# I79_011418 (Zyxin) in Cricetulus griseus

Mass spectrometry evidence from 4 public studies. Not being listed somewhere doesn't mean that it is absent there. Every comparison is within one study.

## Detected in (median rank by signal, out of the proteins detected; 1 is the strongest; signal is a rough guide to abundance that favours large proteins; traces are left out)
CHO-K1 cells | no. 990 of 3700 (4 studies, 630 to 1200)
CHO-K1GS cells | no. 1800 of 4700 (1 study)

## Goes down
CHO-K1 cells from 2 L bioreactor fed-batch cultivations | day 7 vs day 3 of fed-batch cultivation | 2.8x (n=3)